## BcDNA:RE44624 (RE44624p) in Drosophila melanogaster

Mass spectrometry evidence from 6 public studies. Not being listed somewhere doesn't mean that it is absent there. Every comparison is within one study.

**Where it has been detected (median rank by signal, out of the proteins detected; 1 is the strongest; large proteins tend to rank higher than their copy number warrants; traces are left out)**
* embryo [#1100 of 1600 (1 study)]
* head [#2100 of 5300 (1 study)]
* larva [#2200 of 5100 (2 studies, 2100 to 2300)]
* prepupa [#2900 of 6900 (1 study)]
* testis [#2700 of 5700 (1 study)]
* S2R+ cells [#2700 of 4200 (1 study)]

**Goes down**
* Drosophila S2R+ cells | Fl(2)d knockdown vs lacZ control knockdown | 1.7-fold (n=4)